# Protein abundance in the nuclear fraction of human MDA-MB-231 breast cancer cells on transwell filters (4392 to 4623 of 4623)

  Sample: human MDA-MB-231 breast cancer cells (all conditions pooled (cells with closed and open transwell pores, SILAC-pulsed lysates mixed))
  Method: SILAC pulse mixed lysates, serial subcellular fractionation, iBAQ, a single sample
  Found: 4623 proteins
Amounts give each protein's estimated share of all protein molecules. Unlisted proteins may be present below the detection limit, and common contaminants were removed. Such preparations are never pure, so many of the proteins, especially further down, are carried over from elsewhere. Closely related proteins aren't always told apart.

| rank | gene | amount (ppm) |
| --- | --- | --- |
| 4392 | SPTBN2 | 0.47 |
| 4393 | PDE4DIP | 0.47 |
| 4394 | BIRC6 | 0.47 |
| 4395 | ZNFX1 | 0.46 |
| 4396 | ARHGAP12 | 0.46 |
| 4397 | SNX7 | 0.45 |
| 4398 | ERLEC1 | 0.45 |
| 4399 | XPR1 | 0.45 |
| 4400 | TUT7 | 0.44 |
| 4401 | SFXN2 | 0.44 |
| 4402 | EOGT | 0.44 |
| 4403 | STK11IP | 0.44 |
| 4404 | TCEA2 | 0.44 |
| 4405 | ANKRD13A | 0.44 |
| 4406 | VPS26B | 0.44 |
| 4407 | GID8 | 0.44 |
| 4408 | DNAH8 | 0.43 |
| 4409 | EPB41L5 | 0.43 |
| 4410 | NBEAL2 | 0.43 |
| 4411 | TRAFD1 | 0.43 |
| 4412 | INSR | 0.43 |
| 4413 | NANP | 0.42 |
| 4414 | NBR1 | 0.42 |
| 4415 | MARF1 | 0.42 |
| 4416 | KDM5C/KDM5D | 0.42 |
| 4417 | C2CD2L | 0.42 |
| 4418 | SHTN1 | 0.42 |
| 4419 | RHPN2/RHPN2P1 | 0.42 |
| 4420 | TGFB1I1 | 0.42 |
| 4421 | PTK7 | 0.42 |
| 4422 | FARP2 | 0.42 |
| 4423 | IDE | 0.42 |
| 4424 | SLC4A7 | 0.41 |
| 4425 | DHRSX | 0.41 |
| 4426 | TTF2 | 0.41 |
| 4427 | ROR1 | 0.41 |
| 4428 | ITSN1 | 0.41 |
| 4429 | DLG5 | 0.4 |
| 4430 | SMG5 | 0.4 |
| 4431 | THUMPD3 | 0.4 |
| 4432 | ITSN2 | 0.4 |
| 4433 | HERC2 | 0.4 |
| 4434 | REPS2 | 0.4 |
| 4435 | GAN | 0.39 |
| 4436 | NAA16 | 0.39 |
| 4437 | MYCBP2 | 0.39 |
| 4438 | ERI1 | 0.39 |
| 4439 | MAPK7 | 0.39 |
| 4440 | THUMPD1 | 0.39 |
| 4441 | TRMU | 0.38 |
| 4442 | EIPR1 | 0.38 |
| 4443 | SH3D19 | 0.38 |
| 4444 | MAPRE3 | 0.38 |
| 4445 | EHBP1 | 0.38 |
| 4446 | NSD1 | 0.37 |
| 4447 | PKP1 | 0.37 |
| 4448 | CRYZL1 | 0.37 |
| 4449 | TOR2A | 0.37 |
| 4450 | OXR1 | 0.37 |
| 4451 | BACH1 | 0.37 |
| 4452 | CCDC186 | 0.37 |
| 4453 | KLC4 | 0.36 |
| 4454 | URGCP | 0.36 |
| 4455 | VPS35L | 0.36 |
| 4456 | SGO2 | 0.36 |
| 4457 | EPB41L1 | 0.36 |
| 4458 | RABEP2 | 0.36 |
| 4459 | TOPBP1 | 0.36 |
| 4460 | PRRC2B | 0.36 |
| 4461 | SBF1 | 0.35 |
| 4462 | RGL2 | 0.35 |
| 4463 | TAPT1 | 0.35 |
| 4464 | FTO | 0.35 |
| 4465 | TYMP | 0.35 |
| 4466 | DIP2B | 0.35 |
| 4467 | ANKS1A | 0.35 |
| 4468 | ATE1 | 0.35 |
| 4469 | FNBP1L | 0.35 |
| 4470 | HECTD4 | 0.34 |
| 4471 | TSEN34 | 0.34 |
| 4472 | GFM1 | 0.34 |
| 4473 | CARD10 | 0.34 |
| 4474 | NAV1 | 0.34 |
| 4475 | AASS | 0.34 |
| 4476 | MON2 | 0.33 |
| 4477 | DENND4C | 0.33 |
| 4478 | TRAPPC11 | 0.33 |
| 4479 | FAM98C | 0.33 |
| 4480 | NOA1 | 0.33 |
| 4481 | FER | 0.33 |
| 4482 | SH3RF1 | 0.33 |
| 4483 | PTPRK | 0.33 |
| 4484 | NLRP2 | 0.32 |
| 4485 | STAT5A | 0.32 |
| 4486 | PIBF1 | 0.32 |
| 4487 | RAB40C | 0.32 |
| 4488 | CCNL2 | 0.32 |
| 4489 | VPS13C | 0.32 |
| 4490 | GMIP | 0.32 |
| 4491 | KDM1B | 0.31 |
| 4492 | MKLN1 | 0.31 |
| 4493 | NRP2 | 0.31 |
| 4494 | FAT1 | 0.31 |
| 4495 | USP25 | 0.31 |
| 4496 | NEURL4 | 0.3 |
| 4497 | MYO1E | 0.3 |
| 4498 | SPART | 0.3 |
| 4499 | TMEM131 | 0.3 |
| 4500 | TMEM63A | 0.3 |
| 4501 | AP4B1 | 0.3 |
| 4502 | RABGEF1 | 0.3 |
| 4503 | LAMB2 | 0.3 |
| 4504 | TUT4 | 0.3 |
| 4505 | UVRAG | 0.29 |
| 4506 | AGTPBP1 | 0.29 |
| 4507 | KLHL22 | 0.29 |
| 4508 | MUC5B | 0.29 |
| 4509 | PIK3CA | 0.29 |
| 4510 | PKP4 | 0.28 |
| 4511 | KCTD3 | 0.28 |
| 4512 | MAP2K7 | 0.28 |
| 4513 | POGLUT3 | 0.28 |
| 4514 | APBA3 | 0.27 |
| 4515 | TMCC3 | 0.27 |
| 4516 | PPP3CB | 0.27 |
| 4517 | MICU1 | 0.27 |
| 4518 | KIF13A | 0.27 |
| 4519 | ATG2B | 0.26 |
| 4520 | POR | 0.26 |
| 4521 | CXADR | 0.26 |
| 4522 | ZFYVE16 | 0.26 |
| 4523 | PLIN2 | 0.26 |
| 4524 | EPB41 | 0.26 |
| 4525 | USP34 | 0.26 |
| 4526 | WDR13 | 0.25 |
| 4527 | WASHC5 | 0.25 |
| 4528 | DNAJC16 | 0.25 |
| 4529 | RNF123 | 0.25 |
| 4530 | MIA2 | 0.25 |
| 4531 | ANKRD27 | 0.24 |
| 4532 | CAMSAP1 | 0.24 |
| 4533 | PI4KB | 0.24 |
| 4534 | DDX60 | 0.24 |
| 4535 | DOCK1 | 0.24 |
| 4536 | KLHL26 | 0.24 |
| 4537 | ERBB2/ERBB4 | 0.24 |
| 4538 | RELB | 0.24 |
| 4539 | DIS3L | 0.24 |
| 4540 | ANKRD11 | 0.24 |
| 4541 | HTT | 0.23 |
| 4542 | SACS | 0.23 |
| 4543 | NCK1 | 0.23 |
| 4544 | CAPN15 | 0.23 |
| 4545 | PXDN | 0.23 |
| 4546 | ANK2 | 0.23 |
| 4547 | AMPD2 | 0.22 |
| 4548 | ARMC9 | 0.22 |
| 4549 | ATAD3B | 0.22 |
| 4550 | MED13L | 0.22 |
| 4551 | YTHDC2 | 0.22 |
| 4552 | PFKFB2/PFKFB1 | 0.22 |
| 4553 | INPP5F | 0.22 |
| 4554 | ARHGAP32 | 0.22 |
| 4555 | IFT56 | 0.22 |
| 4556 | NOTCH1 | 0.22 |
| 4557 | SAMD9 | 0.21 |
| 4558 | NAA35 | 0.21 |
| 4559 | EPHA5/EPHA3 | 0.21 |
| 4560 | NCOA7 | 0.21 |
| 4561 | NPC1 | 0.21 |
| 4562 | PPP6R2 | 0.21 |
| 4563 | SLC27A3 | 0.21 |
| 4564 | ARHGEF11 | 0.2 |
| 4565 | CHD6 | 0.2 |
| 4566 | WWC1 | 0.2 |
| 4567 | PPP2R3A | 0.2 |
| 4568 | RINT1 | 0.2 |
| 4569 | EPHB4/EPHB3 | 0.2 |
| 4570 | TCAF1 | 0.2 |
| 4571 | UNC13B | 0.19 |
| 4572 | GCC2 | 0.19 |
| 4573 | MYO10 | 0.19 |
| 4574 | KIF21A | 0.19 |
| 4575 | TRMT2A | 0.19 |
| 4576 | NCK2 | 0.18 |
| 4577 | TAOK2 | 0.18 |
| 4578 | IFT172 | 0.17 |
| 4579 | VPS41 | 0.17 |
| 4580 | PDZD8 | 0.17 |
| 4581 | WWC2 | 0.17 |
| 4582 | MAP3K4 | 0.17 |
| 4583 | HEATR5A | 0.17 |
| 4584 | TRIP11 | 0.17 |
| 4585 | ZC3H7B | 0.17 |
| 4586 | KDM5B | 0.17 |
| 4587 | HERC1 | 0.17 |
| 4588 | AKAP13 | 0.16 |
| 4589 | DHX57 | 0.16 |
| 4590 | TTC13 | 0.16 |
| 4591 | MAP4K2 | 0.16 |
| 4592 | HOOK2 | 0.15 |
| 4593 | RASA3 | 0.15 |
| 4594 | UBR1 | 0.14 |
| 4595 | CLTCL1 | 0.14 |
| 4596 | USP6NL | 0.14 |
| 4597 | USP8 | 0.14 |
| 4598 | FBH1 | 0.14 |
| 4599 | RAPGEF2 | 0.13 |
| 4600 | ZNF292 | 0.13 |
| 4601 | ZNF462 | 0.13 |
| 4602 | ARHGEF17 | 0.13 |
| 4603 | MICAL3 | 0.13 |
| 4604 | IQSEC2 | 0.13 |
| 4605 | KNL1 | 0.12 |
| 4606 | EDRF1 | 0.12 |
| 4607 | SUCO | 0.12 |
| 4608 | CRYBG3 | 0.12 |
| 4609 | VPS8 | 0.12 |
| 4610 | PLEKHA7 | 0.12 |
| 4611 | BLTP2 | 0.12 |
| 4612 | ZZEF1 | 0.12 |
| 4613 | LPIN1 | 0.11 |
| 4614 | BRWD1 | 0.11 |
| 4615 | ZNF407 | 0.11 |
| 4616 | RNF31 | 0.11 |
| 4617 | DCAF5 | 0.1 |
| 4618 | LYN | 0.094 |
| 4619 | PIEZO1 | 0.084 |
| 4620 | COL5A1 | 0.075 |
| 4621 | KMT2C | 0.071 |
| 4622 | DNAH7 | 0.066 |
| 4623 | DNAH17 | 0.034 |